# Oryza sativa Os02g0265900 (Reticulon-like protein) [Q6ETX5]

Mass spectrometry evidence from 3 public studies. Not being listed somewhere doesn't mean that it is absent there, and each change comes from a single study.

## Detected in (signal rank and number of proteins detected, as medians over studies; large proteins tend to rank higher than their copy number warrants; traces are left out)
  shoot (Oryza sativa with Rhizoctonia solani) — rank 1800 of 4300 (1 study)
  shoot — rank 2000 of 4300 (1 study)
  leaf — rank 4600 of 8200 (2 studies, 2100 to 7000)

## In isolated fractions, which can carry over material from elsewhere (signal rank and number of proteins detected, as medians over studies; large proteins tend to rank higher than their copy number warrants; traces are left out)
  shoot, extracellular vesicles — rank 1000 of 3900 (1 study)